FAHFA 16:0_18:0;O

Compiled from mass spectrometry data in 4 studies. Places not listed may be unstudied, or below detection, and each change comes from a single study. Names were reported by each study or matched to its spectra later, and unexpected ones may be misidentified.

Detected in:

- feces (Homo sapiens); 2 studies
- intestinal lumen (Homo sapiens); 1 study
- stool (Homo sapiens); 1 study
- feces (microbial community with Homo sapiens); 1 study